Title: Phosphatidylinositol 4-phosphate 5-kinase-like protein 1 (PIP5KL1) in Homo sapiens

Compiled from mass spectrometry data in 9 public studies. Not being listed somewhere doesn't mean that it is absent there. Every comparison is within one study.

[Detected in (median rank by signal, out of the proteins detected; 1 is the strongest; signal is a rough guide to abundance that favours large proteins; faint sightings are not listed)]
lens — no. 330 of 880 (2 studies, 290 to 380)
prefrontal cortex — no. 4600 of 8500 (1 study)
white matter — no. 4800 of 6900 (1 study)

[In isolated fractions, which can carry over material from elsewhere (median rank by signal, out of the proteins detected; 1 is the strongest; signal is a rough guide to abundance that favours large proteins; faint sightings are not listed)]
lens, urea-insoluble fraction — no. 43 of 400 (1 study)

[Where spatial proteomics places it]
plasma membrane (UniProt gives cytoplasm and membrane) — iNeurons

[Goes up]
day 14 of neuronal differentiation vs undifferentiated iPSCs, in human KOLF2.1J iPSCs differentiated into neurons in culture: quantified only in day 14 (n=5)
differentiation for 10 days vs undifferentiated, wild type, in human SH-SY5Y neuroblastoma cells: 1.9-fold (n=3)

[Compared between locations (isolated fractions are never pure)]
density fraction 4 (endo-lysosomal-enriched EVs) vs fraction 1 (plasma membrane-enriched EVs), in extracellular vesicles isolated by density gradient from postmortem brain tissue of individuals with Alzheimer's disease: 1.7-fold lower (n=8)